**Tmt1b (Thiol S-methyltransferase TMT1B), Mus musculus**

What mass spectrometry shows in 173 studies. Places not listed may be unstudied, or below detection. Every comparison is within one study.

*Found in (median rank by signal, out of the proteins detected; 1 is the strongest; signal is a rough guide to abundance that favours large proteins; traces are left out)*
  intestinal epithelial cells; rank 150 of 7300 (1 study)
  proximal colon; rank 240 of 5900 (1 study)
  cecum; rank 290 of 4200 (1 study)
  hepatocytes; rank 300 of 3900 (5 studies, 200 to 1200)
  liver; rank 350 of 4500 (92 studies, middle half 220 to 510)
  colon epithelial cells; rank 620 of 5800 (4 studies, 150 to 1600)
  large intestine; rank 720 of 7300 (1 study)
  primary hepatocytes; rank 720 of 4900 (2 studies, 600 to 840)
  quadriceps muscle; rank 650 of 4000 (1 study)
  distal colon; rank 870 of 6000 (1 study)
  kidney tubules; rank 1000 of 6100 (2 studies, 810 to 1200)
  colon absorptive progenitor cells; rank 530 of 1600 (1 study)
  kidney; rank 1000 of 5100 (27 studies, middle half 720 to 1400)
  small intestine epithelium; rank 960 of 4200 (2 studies, 950 to 980)
  colon enterocytes; rank 580 of 1500 (1 study)
  colon crypt stem cells; rank 670 of 1600 (1 study)
  glomerulus; rank 1100 of 4100 (2 studies, 940 to 1200)
  colon epithelium (Mus musculus with Citrobacter rodentium); rank 1400 of 6300 (1 study)
  colon secretory progenitor cells; rank 660 of 1100 (1 study)
  ileum; rank 1600 of 6100 (1 study)
  colon; rank 1400 of 3900 (9 studies, middle half 610 to 1600)
  kidney cortex; rank 940 of 1700 (1 study)
  intestinal crypts; rank 1500 of 3800 (2 studies)
  AML12 cells; rank 2000 of 5600 (2 studies, 1700 to 2300)
  liver-recruited macrophages; rank 1900 of 4600 (1 study)
  intestine; rank 2600 of 7600 (3 studies, 2100 to 2900)
  kidney (Mus musculus with Mouse kidney parvovirus); rank 1400 of 2100 (1 study)
  glomeruli; rank 4000 of 9700 (1 study)
  gastric epithelial cells; rank 2800 of 4400 (1 study)
  Paneth cells (Mus musculus with Salmonella enterica); rank 2900 of 4600 (1 study)
  Paneth cells; rank 2900 of 4600 (1 study)
  small intestine; rank 3600 of 6900 (1 study)
  heart; rank 3000 of 4500 (1 study)
  gonadal white adipocytes; rank 3900 of 7600 (1 study)
  subcutaneous adipose tissue; rank 4200 of 8700 (1 study)
  jejunum; rank 3800 of 6700 (2 studies, 1800 to 5700)
  stomach; rank 4100 of 8000 (2 studies, 3200 to 5000)
  liver sinusoidal endothelial cells; rank 4000 of 6500 (1 study)
  visceral adipose tissue; rank 4700 of 8700 (1 study)
  pancreatic cancer cells; rank 4200 of 7100 (1 study)
  kidney glomerulus; rank 5100 of 8800 (1 study)

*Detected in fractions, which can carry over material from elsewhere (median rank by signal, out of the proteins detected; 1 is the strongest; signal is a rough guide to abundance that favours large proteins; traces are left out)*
  lung, nuclear extract; rank 170 of 7400 (1 study)
  liver, nuclear extract; rank 180 of 6500 (1 study)
  liver, membranes; rank 160 of 3500 (1 study)
  liver, cytoplasm; rank 270 of 6600 (1 study)
  liver, extracellular matrix; rank 370 of 2800 (1 study)
  liver, mitochondria; rank 290 of 1500 (6 studies, 110 to 360)
  blood plasma, extracellular vesicles; rank 320 of 1500 (1 study)
  liver, nucleus; rank 470 of 2800 (1 study)
  liver, post-nuclear supernatant; rank 590 of 3800 (1 study)
  kidney, nuclear extract; rank 890 of 7200 (1 study)
  primary hepatocytes, insoluble fraction; rank 530 of 2200 (1 study)
  kidney, integral membranes; rank 480 of 1700 (1 study)

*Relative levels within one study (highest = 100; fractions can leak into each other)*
  skeletal muscle 100, liver 53, lung 36, heart 28, down to spleen 10
  liver 100, kidney 23, brain 7
  kidney 100
  liver 100, kidney 31, brain 10
  liver 100, large intestine 97, kidney 32, stomach 6

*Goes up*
  mini-gut organoids grown from mouse Lgr5+ intestinal stem cells in Matrigel | differentiated enterocyte-like state (Wnt inhibition with IWP-2) vs crypt-like state (Wnt stimulation with CHIR99021) | 5.6x (n=3)
  mini-gut organoids grown in Matrigel from mouse Lgr5+ intestinal stem cells | differentiated (Wnt inhibition, IWP-2) vs crypt-like (Wnt stimulation, CHIR99021) | 5.6x (n=3)
  kidney of C57BL/6J mice | 4 weeks vs 1 week of age | 2.5x (n=10)
  liver of C57BL/6J mice | 4 weeks vs 1 week of age | 2.6x (n=10)
  liver of female Lal-/- (lysosomal acid lipase-deficient) mice | lanifibranor (30 mg/kg, 21 days) vs vehicle | 2.6x (n=4)

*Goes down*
  FFPE colon tissue of mice | DSS colitis vs untreated | 3.3x (n=3)
  isolated colonic epithelial cells of mice | Citrobacter rodentium infection (14 days) vs uninfected, in epithelial Dhps-deleted mice | 1.9x (n=3)
  isolated colonic epithelial cells of mice | epithelial Dhps deletion vs floxed control, both infected with Citrobacter rodentium | 2.4x (n=3)
  EpCAM+ colonic epithelial cells sorted from distal colon of C57BL/6 mice | wild-type C. rodentium-attached cells (6 dpi) vs uninfected | 2.6x (n=3)
  EpCAM+ colonic epithelial cells sorted from distal colon of C57BL/6 mice | CRM12 C. rodentium-attached cells (6 dpi) vs uninfected | 2.2x (n=3)
  kidney of adult mice | unilateral ureteral obstruction vs sham operation | 11x (n=5)
  kidney of adult male C57BL/6 mice | sepsis-associated acute kidney injury vs sepsis without kidney injury, both 24 h after LPS | 1.7x (n=6)
  liver of C57BL/6N-background mice | Apc/Smad4 intestinal cancer cachexia vs wild-type littermates, females | 1.7x (n=2)
  liver of C57BL/6N-background mice | Apc/Smad4 intestinal cancer cachexia vs wild-type littermates, males | 1.3x (n=2)
  proximal colon of mice | treated vs untreated | 2.1x (n=8)

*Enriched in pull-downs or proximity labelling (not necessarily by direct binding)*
  GST pull-downs from nuclear extracts of livers of adult male C57BL/6N mice | GST-Zfp697 pull-down vs GST alone | 3.4x (n=3)
  anti-human alpha-1 antitrypsin immunoprecipitates from livers of male C57BL/6J mice | anti-Z-AAT immunoprecipitation in PiZ mice vs in wild-type mice | 3.9x (n=4)
  chromatin immunoprecipitates from formaldehyde-crosslinked lung of C57BL/6N mice | HOXA5 pull-down vs IgG control | quantified only in HOXA5 (n=4)

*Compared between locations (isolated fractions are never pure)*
  Mus musculus | distal vs proximal colon epithelium | 5.9x lower (n=4)
  Mus musculus | heart vs skeletal muscle | 3.4x lower (n=4)
  Mus musculus | villi vs crypts, both pair-fed | 3.2x higher (n=7)
  Mus musculus | kidney vs brain | 3.5x higher (n=2)
  Mus musculus | kidney vs brain | 3.1x higher (n=2)
  Mus musculus nuclear extract | kidney vs liver, ZT4 | 5.7x lower (n=3)
  Mus musculus nuclear extract | kidney vs liver, ZT7 | 8.1x lower (n=3)
  Mus musculus nuclear extract | kidney vs liver, ZT10 | 3.1x lower (n=3)
  hepatocytes sorted by CD73 and E-cadherin from mouse liver | lobule layer 8 vs lobule layer 1 | 1.5x lower (n=5)
  Mus musculus | liver vs kidney | 2x higher (n=4)
  Mus musculus | liver vs brain | 15x higher (n=2)
  Mus musculus | liver vs brain | 10x higher (n=2)
  Mus musculus | lung vs kidney | quantified only in kidney (n=3)
  Mus musculus membranes | lung vs liver | quantified only in Liver untreated (n=3)
  Mus musculus | epithelial cell-enriched fraction vs whole jejunum tissue | 1.9x higher (n=9)